# Protein content of a perfusion-decellularized mouse liver extracellular matrix scaffold

Whole mouse livers were decellularized by perfusing detergent through the vasculature. This strips away cells and leaves the extracellular matrix as an organ-shaped scaffold that could later be reseeded with cells. Proteins were extracted from the scaffold with CHAPS detergent and urea, digested with trypsin and identified by label-free shotgun mass spectrometry. The aim was to map the matrisome, meaning the collagens, glycoproteins, proteoglycans and associated regulators that make up the extracellular matrix.

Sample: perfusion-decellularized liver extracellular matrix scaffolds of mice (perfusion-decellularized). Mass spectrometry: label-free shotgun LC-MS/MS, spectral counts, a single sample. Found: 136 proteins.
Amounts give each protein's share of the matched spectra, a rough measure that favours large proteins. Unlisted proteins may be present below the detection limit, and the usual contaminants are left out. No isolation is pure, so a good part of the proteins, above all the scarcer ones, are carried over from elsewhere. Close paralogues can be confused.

Krt8 (Keratin, type II cytoskeletal 8) [P11679]: 44000 ppm; Uox (Uricase) [P25688]: 39000 ppm; Myh9 (Myosin-9) [Q8VDD5]: 38000 ppm; Col6a3 (Collagen alpha-3(VI) chain) [E9PWQ3]: 38000 ppm; Cps1 (Carbamoyl-phosphate synthase [ammonia], mitochondrial) [Q8C196]: 34000 ppm; Krt18 (Keratin, type I cytoskeletal 18) [P05784]: 30000 ppm; Acta2 (Actin, aortic smooth muscle) [P62737]: 26000 ppm; Hspg2 (Basement membrane-specific heparan sulfate proteoglycan core protein) [Q05793]: 24000 ppm; H2bc4 (Histone H2B type 1-C/E/G) [Q6ZWY9]: 22000 ppm; Lmna (Prelamin-A/C) [P48678]: 21000 ppm; Actg1 (Actin, cytoplasmic 2) [P63260]: 20000 ppm.
Col1a1 (Collagen alpha-1(I) chain) [P11087]: 19000 ppm; Hnrnpa2b1 (Heterogeneous nuclear ribonucleoproteins A2/B1) [O88569]: 19000 ppm; Col6a2 (Collagen alpha-2(VI) chain) [Q02788]: 18000 ppm; Col1a2 (Collagen alpha-2(I) chain) [Q01149]: 14000 ppm; H4c1 (Histone H4) [P62806]: 13000 ppm; Dsp (Desmoplakin) [E9Q557]: 12000 ppm; Bhmt (Betaine--homocysteine S-methyltransferase 1) [O35490]: 12000 ppm; Ass1 (Argininosuccinate synthase) [P16460]: 11000 ppm; Col6a1 (Collagen alpha-1(VI) chain) [Q04857]: 11000 ppm; Hmgcs2 (Hydroxymethylglutaryl-CoA synthase, mitochondrial) [P54869]: 9700 ppm; Lamb2 (Laminin subunit beta-2) [Q61292]: 9000 ppm.
Fga (Fibrinogen alpha chain) [E9PV24]: 9000 ppm; Glud1 (Glutamate dehydrogenase 1, mitochondrial) [P26443]: 9000 ppm; Fn1 (Fibronectin) [P11276]: 9000 ppm; Fbn1 (Fibrillin-1) [Q61554]: 9000 ppm; Arg1 (Arginase-1) [Q61176]: 9000 ppm; Lmnb2 (Lamin-B2) [P21619]: 8400 ppm; Hist2h2aa1 (Histone H2A type 2-A) [Q6GSS7]: 7700 ppm; Actn4 (Alpha-actinin-4) [P57780]: 7700 ppm; Aldob (Fructose-bisphosphate aldolase B) [Q91Y97]: 7700 ppm; Gstm1 (Glutathione S-transferase Mu 1) [P10649]: 7700 ppm; Lama5 (Laminin subunit alpha-5) [Q61001]: 7100 ppm.
Plec (Plectin) [Q9QXS1]: 7100 ppm; H3-3a (Histone H3.3) [P84244]: 7100 ppm; Hnrnpu (Heterogeneous nuclear ribonucleoprotein U) [Q8VEK3]: 7100 ppm; Hnrnpl (Heterogeneous nuclear ribonucleoprotein L) [Q8R081]: 6400 ppm; Got2 (Aspartate aminotransferase, mitochondrial) [P05202]: 6400 ppm; H1-2 (Histone H1.2) [P15864]: 6400 ppm; Sptan1 (Spectrin alpha chain, non-erythrocytic 1) [P16546]: 6400 ppm; Vim (Vimentin) [P20152]: 6400 ppm; H1-4 (Histone H1.4) [P43274]: 6400 ppm; Eln (Elastin) [P54320]: 5800 ppm; Prdx1 (Peroxiredoxin-1) [P35700]: 5800 ppm.
Col4a2 (Collagen alpha-2(IV) chain) [P08122]: 5800 ppm; Tnxb (Tenascin XB) [A0A5F8MPH8]: 5800 ppm; Fgb (Fibrinogen beta chain) [Q8K0E8]: 5800 ppm; Hadha (Trifunctional enzyme subunit alpha, mitochondrial) [Q8BMS1]: 5200 ppm; Eef1a1 (Elongation factor 1-alpha 1) [P10126]: 5200 ppm; Emilin1 (EMILIN-1) [Q99K41]: 5200 ppm; Lamc1 (Laminin subunit gamma-1) [P02468]: 5200 ppm; Atp5f1b (ATP synthase F(1) complex catalytic subunit beta, mitochondrial) [P56480]: 5200 ppm; Atp5f1a (ATP synthase F(1) complex subunit alpha, mitochondrial) [Q03265]: 5200 ppm; Hbbt1 (Beta-globin) [A8DUK2]: 4500 ppm; Fgg (Fibrinogen gamma chain) [Q8VCM7]: 4500 ppm.
Cat (Catalase) [P24270]: 4500 ppm; Hsd17b4 (Peroxisomal multifunctional enzyme type 2) [P51660]: 4500 ppm; Otc (Ornithine transcarbamylase, mitochondrial) [P11725]: 4500 ppm; Lmnb1 (Lamin-B1) [P14733]: 4500 ppm; Abcd3 (ATP-binding cassette sub-family D member 3) [P55096]: 4500 ppm; Hsp90ab1 (Heat shock protein HSP 90-beta) [P11499]: 3900 ppm; Acaa2 (3-ketoacyl-CoA thiolase, mitochondrial) [Q8BWT1]: 3900 ppm; Gsta1 (Glutathione S-transferase A1) [P13745]: 3900 ppm; Prelp (Prolargin) [Q9JK53]: 3900 ppm; Myl6 (Myosin light polypeptide 6) [Q60605]: 3900 ppm; Cyp3a11 (Cytochrome P450 3A11) [Q64459]: 3900 ppm.
Vdac1 (Non-selective voltage-gated ion channel VDAC1) [Q60932]: 3900 ppm; Sptbn1 (Spectrin beta chain, non-erythrocytic 1) [Q62261]: 3900 ppm; Slc27a2 (Long-chain fatty acid transport protein 2) [O35488]: 3900 ppm; Myl12b (Myosin regulatory light chain 12B) [Q3THE2]: 3900 ppm; Sfpq (Splicing factor, proline- and glutamine-rich) [Q8VIJ6]: 3900 ppm; Sorbs2 (Sorbin and SH3 domain-containing protein 2) [Q3UTJ2]: 3900 ppm; Hspd1 (60 kDa heat shock protein, mitochondrial) [P63038]: 3900 ppm; Gm6793 (Heterogeneous nuclear ribonucleoprotein A3) [B2RXM2]: 3900 ppm; Slc25a5 (ADP/ATP translocase 2) [P51881]: 3900 ppm; Hnrnpm (Heterogeneous nuclear ribonucleoprotein M) [Q9D0E1]: 3900 ppm; Rgn (Regucalcin) [Q64374]: 3200 ppm.
H1-0 (Histone H1.0) [P10922]: 3200 ppm; Rbmx (RNA-binding motif protein, X chromosome) [Q9WV02]: 3200 ppm; Top2b (DNA topoisomerase 2-beta) [Q64511]: 3200 ppm; Gstm2 (Glutathione S-transferase Mu 2) [P15626]: 3200 ppm; Hnrnpa1 (Heterogeneous nuclear ribonucleoprotein A1) [P49312]: 3200 ppm; Col3a1 (Collagen alpha-1(III) chain) [P08121]: 3200 ppm; Col14a1 (Collagen alpha-1(XIV) chain) [Q80X19]: 3200 ppm; Acsl1 (Long-chain-fatty-acid--CoA ligase 1) [P41216]: 3200 ppm; Slc27a5 (Long-chain fatty acid transport protein 5) [Q4LDG0]: 2600 ppm; Col6a5 (Collagen alpha-5(VI) chain) [A6H584]: 2600 ppm; Atp1a1 (Sodium/potassium-transporting ATPase subunit alpha-1) [Q8VDN2]: 2600 ppm.
Mat1a (S-adenosylmethionine synthase isoform type-1) [Q91X83]: 2600 ppm; Aldh6a1 (Methylmalonate-semialdehyde/malonate-semialdehyde dehydrogenase [acylating], mitochondrial) [Q9EQ20]: 2600 ppm; Immt (MICOS complex subunit Mic60) [Q8CAQ8]: 2600 ppm; Cltc (Clathrin heavy chain 1) [Q68FD5]: 2600 ppm; Tgm2 (Protein-glutamine gamma-glutamyltransferase 2) [P21981]: 2600 ppm; Tuba4a (Tubulin alpha-4A chain) [P68368]: 2600 ppm; Gpx1 (Glutathione peroxidase 1) [P11352]: 2600 ppm; Hsp90b1 (Endoplasmin) [P08113]: 2600 ppm; P4hb (Protein disulfide-isomerase) [P09103]: 2600 ppm; Ca3 (Carbonic anhydrase 3) [P16015]: 2600 ppm; Hspa5 (Endoplasmic reticulum chaperone BiP) [P20029]: 2600 ppm.
Myo1b (Unconventional myosin-Ib) [P46735]: 2600 ppm; Hnrnpk (Heterogeneous nuclear ribonucleoprotein K) [P61979]: 2600 ppm; Acad11 (Acyl-CoA dehydrogenase family member 11) [Q80XL6]: 2600 ppm; Matr3 (Matrin-3) [Q8K310]: 2600 ppm; Des (Desmin) [P31001]: 2600 ppm; Cyb5a (Cytochrome b5) [P56395]: 2600 ppm; Ldha (L-lactate dehydrogenase A chain) [P06151]: 2600 ppm; Hspa8 (Heat shock cognate 71 kDa protein) [P63017]: 2600 ppm; Cyp2f2 (Cytochrome P450 2F2) [P33267]: 2600 ppm; Tgfbi (Transforming growth factor-beta-induced protein ig-h3) [P82198]: 1900 ppm; Myh11 (Myosin-11) [O08638]: 1900 ppm.
Dhrs4 (Dehydrogenase/reductase SDR family member 4) [Q99LB2]: 1900 ppm; Rps27a (Ubiquitin-ribosomal protein eS31 fusion protein) [P62983]: 1900 ppm; Rps8 (Small ribosomal subunit protein eS8) [P62242]: 1900 ppm; Rpl27 (Large ribosomal subunit protein eL27) [P61358]: 1900 ppm; Tst (Thiosulfate sulfurtransferase) [P52196]: 1900 ppm; Ahcy (Adenosylhomocysteinase) [P50247]: 1900 ppm; Bckdha (2-oxoisovalerate dehydrogenase subunit alpha, mitochondrial) [P50136]: 1900 ppm; Pdia3 (Protein disulfide-isomerase A3) [P27773]: 1900 ppm; Ppib (Peptidyl-prolyl cis-trans isomerase B) [P24369]: 1900 ppm; Ugt2b17 (UDP-glucuronosyltransferase 2B17) [P17717]: 1900 ppm; Actn1 (Alpha-actinin-1) [Q7TPR4]: 1900 ppm.
Cald1 (Caldesmon 1) [E9QA15]: 1900 ppm; Selenbp2 (Selenium-binding protein 2) [Q63836]: 1900 ppm; Lgals9 (Galectin-9) [O08573]: 1900 ppm; Dhx9 (ATP-dependent RNA helicase A) [O70133]: 1900 ppm; Adh1 (Alcohol dehydrogenase 1) [P00329]: 1900 ppm; Ncl (Nucleolin) [P09405]: 1900 ppm; Nid1 (Nidogen-1) [P10493]: 1900 ppm; Fasn (Fatty acid synthase) [P19096]: 1900 ppm; Rps2 (Small ribosomal subunit protein uS5) [P25444]: 1900 ppm; Aldh2 (Aldehyde dehydrogenase, mitochondrial) [P47738]: 1900 ppm; Lum (Lumican) [P51885]: 1900 ppm.
Cenpv (Centromere protein V) [Q9CXS4]: 1900 ppm; Ywhab (14-3-3 protein beta/alpha) [Q9CQV8]: 1900 ppm; Cmas (N-acylneuraminate cytidylyltransferase) [Q99KK2]: 1900 ppm; Slc25a13 (Electrogenic aspartate/glutamate antiporter SLC25A13, mitochondrial) [Q9QXX4]: 1900 ppm.

Values are each protein's share of the sample's spectral counts, not absolute amounts. Matrix components rank high, including collagen VI (alpha-1, -2 and -3 chains), collagen I, the basement-membrane proteoglycan perlecan (Hspg2), laminins, fibronectin and fibrillin-1. Cellular material is still clearly present alongside them: hepatocyte keratins 8 and 18, urea-cycle enzymes (Cps1, Ass1, Arg1), histones and nuclear lamins all rank near the top, so decellularization was incomplete. Fibrinogen chains may come from residual blood in the perfused organ.